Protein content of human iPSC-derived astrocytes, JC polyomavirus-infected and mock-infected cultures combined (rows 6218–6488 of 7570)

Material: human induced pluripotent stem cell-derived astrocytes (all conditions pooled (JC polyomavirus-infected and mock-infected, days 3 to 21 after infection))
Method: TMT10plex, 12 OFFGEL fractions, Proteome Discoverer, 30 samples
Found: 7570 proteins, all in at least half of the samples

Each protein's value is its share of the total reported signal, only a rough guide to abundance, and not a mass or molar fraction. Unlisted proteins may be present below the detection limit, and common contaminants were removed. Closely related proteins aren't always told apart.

rank,gene,share (ppm),seen in
6218,ALG8,3.2,30/30
6219,ERRFI1,3.2,30/30
6220,RHOJ,3.2,30/30
6221,DOCK6,3.2,30/30
6222,PSRC1,3.2,30/30
6223,CHCHD4,3.2,20/30
6224,DCP2,3.2,30/30
6225,ZNF316,3.2,30/30
6226,FBXO11,3.2,30/30
6227,GAS2L1,3.2,30/30
6228,GTPBP2,3.2,30/30
6229,ZFP37,3.2,30/30
6230,ZBED1,3.2,30/30
6231,TIPIN,3.2,30/30
6232,OVCA2,3.2,30/30
6233,MIB2,3.2,30/30
6234,PTEN,3.2,30/30
6235,ITSN2,3.2,30/30
6236,ENOX1,3.2,20/30
6237,TIMM23,3.2,30/30
6238,FARS2,3.2,30/30
6239,TTC12,3.2,30/30
6240,MAGED4,3.2,20/30
6241,ZNF260,3.2,30/30
6242,LAPTM4A,3.2,30/30
6243,PEX13,3.2,30/30
6244,TMEM175,3.2,20/30
6245,SMG5,3.1,30/30
6246,BTN2A1,3.1,30/30
6247,GPN2,3.1,30/30
6248,RBMX2,3.1,30/30
6249,KDM5A,3.1,30/30
6250,DLG3,3.1,30/30
6251,NGEF,3.1,30/30
6252,SMARCAL1,3.1,30/30
6253,WIPI1,3.1,20/30
6254,MCL1,3.1,30/30
6255,CNNM2,3.1,30/30
6256,ITPKC,3.1,30/30
6257,MYD88,3.1,30/30
6258,IBA57,3.1,30/30
6259,PEX10,3.1,20/30
6260,WDR55,3.1,30/30
6261,ZNF865,3.1,30/30
6262,ZBTB40,3.1,30/30
6263,HEG1,3.1,30/30
6264,TSC22D3,3.1,30/30
6265,ZEB2,3.1,30/30
6266,QRSL1,3.1,30/30
6267,TXNDC15,3.1,30/30
6268,DAXX,3.1,30/30
6269,TBC1D4,3.1,30/30
6270,POLD2,3.1,30/30
6271,SPEG,3.1,30/30
6272,LLPH,3.1,30/30
6273,SGO1,3.1,30/30
6274,FDX1,3.1,30/30
6275,IFI35,3.1,30/30
6276,MED31,3,30/30
6277,ZBTB4,3,30/30
6278,LYSMD3,3,30/30
6279,CCDC82,3,30/30
6280,TSPAN31,3,30/30
6281,PIGQ,3,30/30
6282,DKK3,3,30/30
6283,TP53,3,30/30
6284,TRMT1L,3,30/30
6285,EXTL2,3,30/30
6286,DYNC2I2,3,30/30
6287,TRUB1,3,30/30
6288,RGP1,3,30/30
6289,BARD1,3,20/30
6290,KCTD21,3,30/30
6291,KIF20B,3,30/30
6292,CDH13,3,30/30
6293,SNX24,3,30/30
6294,RSPRY1,3,20/30
6295,H2AJ,3,30/30
6296,TRAF3,3,30/30
6297,B3GALT6,3,30/30
6298,SUZ12,3,30/30
6299,TXNIP,3,30/30
6300,SPPL2B,3,20/30
6301,HMCES,3,30/30
6302,DYNC2I1,3,30/30
6303,FKBPL,3,20/30
6304,TSEN34,3,30/30
6305,NCOA7,3,30/30
6306,NEB,3,30/30
6307,TAF7,3,30/30
6308,RBIS,3,20/30
6309,CRYL1,2.9,30/30
6310,DNAJC21,2.9,30/30
6311,MFHAS1,2.9,30/30
6312,TSC22D4,2.9,30/30
6313,SLC9A1,2.9,30/30
6314,ADGRL2,2.9,30/30
6315,AURKA,2.9,30/30
6316,AZI2,2.9,30/30
6317,GSTM4,2.9,30/30
6318,ERCC5,2.9,30/30
6319,CERS5,2.9,30/30
6320,FIG4,2.9,30/30
6321,DKK1,2.9,30/30
6322,KLHL11,2.9,30/30
6323,ZNF318,2.9,30/30
6324,PHF12,2.9,30/30
6325,SMYD4,2.9,30/30
6326,MGAT5,2.9,30/30
6327,C3,2.9,20/30
6328,CDAN1,2.9,30/30
6329,BNIP3L,2.9,30/30
6330,GAN,2.9,20/30
6331,WDR74,2.9,30/30
6332,AP4B1,2.9,30/30
6333,DDX60,2.9,30/30
6334,PAFAH2,2.9,30/30
6335,NAGPA,2.9,20/30
6336,CDC45,2.9,30/30
6337,CDH4,2.8,30/30
6338,CHCHD1,2.8,30/30
6339,CCDC152,2.8,30/30
6340,SEMG1,2.8,20/30
6341,BRSK2,2.8,30/30
6342,PTPRM,2.8,30/30
6343,DENND4B,2.8,30/30
6344,NFX1,2.8,30/30
6345,CRTC1,2.8,30/30
6346,PHKA1,2.8,30/30
6347,ZNHIT6,2.8,30/30
6348,ZFTRAF1,2.8,30/30
6349,ETNK1,2.8,30/30
6350,MAU2,2.8,30/30
6351,CCNB2,2.8,30/30
6352,BLM,2.8,30/30
6353,DHRSX,2.8,30/30
6354,OMA1,2.8,20/30
6355,ATP7A,2.8,30/30
6356,BLZF1,2.8,30/30
6357,ZNF131,2.8,30/30
6358,B4GALT1,2.8,30/30
6359,KCTD7,2.8,30/30
6360,TMEM237,2.8,30/30
6361,STIM2,2.8,30/30
6362,CBX2,2.8,30/30
6363,PRKAB2,2.8,30/30
6364,SAMD14,2.8,30/30
6365,LPIN3,2.8,30/30
6366,DHX34,2.8,30/30
6367,CENPU,2.8,30/30
6368,CHMP4A,2.8,20/30
6369,GDPD2,2.8,30/30
6370,SPTY2D1,2.8,30/30
6371,FBXO42,2.8,30/30
6372,PLCE1,2.8,30/30
6373,CDIN1,2.8,30/30
6374,PCDH17,2.8,30/30
6375,DENND4A,2.8,30/30
6376,NDUFAF4,2.8,30/30
6377,DDHD1,2.8,30/30
6378,TPGS1,2.8,20/30
6379,CPNE8,2.8,30/30
6380,ANAPC2,2.8,30/30
6381,SEMA4B,2.8,30/30
6382,ANKZF1,2.8,30/30
6383,AP3M2,2.8,30/30
6384,SNX13,2.7,30/30
6385,NAF1,2.7,20/30
6386,MAGI3,2.7,30/30
6387,EZH2,2.7,30/30
6388,PJA2,2.7,30/30
6389,OSBPL7,2.7,30/30
6390,UCKL1,2.7,30/30
6391,LMF1,2.7,30/30
6392,MAPKBP1,2.7,30/30
6393,SVIP,2.7,20/30
6394,FIGN,2.7,30/30
6395,HSCB,2.7,30/30
6396,ENTHD2,2.7,30/30
6397,ZNHIT2,2.7,30/30
6398,RTN4IP1,2.7,30/30
6399,NIN,2.7,23/30
6400,OSGEPL1,2.7,30/30
6401,CPSF4,2.7,30/30
6402,YIPF1,2.7,30/30
6403,GAB2,2.7,30/30
6404,PPM1L,2.7,30/30
6405,RAB11A,2.7,30/30
6406,SLC43A2,2.7,30/30
6407,NAA30,2.7,30/30
6408,UBE2S,2.7,30/30
6409,MAP4K2,2.7,30/30
6410,MLLT3,2.7,30/30
6411,PPP1R37,2.7,30/30
6412,MSANTD2,2.6,30/30
6413,VAT1L,2.6,30/30
6414,SWT1,2.6,30/30
6415,RC3H1,2.6,30/30
6416,ATXN1L,2.6,30/30
6417,SNAP47,2.6,30/30
6418,SYT6,2.6,30/30
6419,CEPT1,2.6,20/30
6420,HSPA1L,2.6,20/30
6421,MNAT1,2.6,30/30
6422,KTI12,2.6,30/30
6423,ATF6,2.6,30/30
6424,GPATCH4,2.6,30/30
6425,ZNF655,2.6,30/30
6426,MAF,2.6,20/30
6427,STMN3,2.6,30/30
6428,LOC101060521,2.6,30/30
6429,BBS1,2.6,30/30
6430,GEMIN6,2.6,30/30
6431,TRMT10A,2.6,30/30
6432,PRR14L,2.6,30/30
6433,SFRP1,2.6,30/30
6434,TPBG,2.6,20/30
6435,PCGF2,2.6,20/30
6436,UCK1,2.6,30/30
6437,GOLPH3,2.6,30/30
6438,SFT2D3,2.6,30/30
6439,CSNK1G1,2.6,30/30
6440,WDR76,2.6,30/30
6441,SKA1,2.6,30/30
6442,AP5M1,2.6,30/30
6443,NOM1,2.6,30/30
6444,SDK2,2.6,30/30
6445,COX11,2.5,30/30
6446,RND2,2.5,30/30
6447,RAB24,2.5,30/30
6448,TMEM94,2.5,20/30
6449,SESN1,2.5,20/30
6450,FAM117B,2.5,30/30
6451,ASNSD1,2.5,20/30
6452,RIC1,2.5,30/30
6453,ERAL1,2.5,30/30
6454,MKRN1,2.5,30/30
6455,PTPMT1,2.5,30/30
6456,SPATA20,2.5,30/30
6457,PARP10,2.5,30/30
6458,RNFT1,2.5,30/30
6459,MLLT10,2.5,30/30
6460,EIF4EBP2,2.5,30/30
6461,C18orf21,2.5,30/30
6462,GMPR,2.5,20/30
6463,ZNF428,2.5,30/30
6464,LMTK2,2.5,30/30
6465,EFS,2.5,30/30
6466,L3MBTL3,2.5,20/30
6467,FITM2,2.5,30/30
6468,TMEM120B,2.5,30/30
6469,CLSPN,2.5,30/30
6470,CAMKK2,2.5,30/30
6471,DPH2,2.5,20/30
6472,TMEM67,2.5,30/30
6473,MT-ATP8,2.5,30/30
6474,MON1A,2.5,30/30
6475,ASB1,2.5,30/30
6476,NSUN5,2.5,30/30
6477,CARD16,2.5,30/30
6478,PTPRS,2.5,30/30
6479,ZNF516,2.5,30/30
6480,ENTPD6,2.5,30/30
6481,BORCS6,2.5,30/30
6482,TSPYL1,2.5,30/30
6483,NFAT5,2.5,30/30
6484,ADAMTS12,2.4,30/30
6485,CCDC102A,2.4,30/30
6486,ABCB8,2.4,30/30
6487,DDX60L,2.4,20/30
6488,KIAA0930,2.4,30/30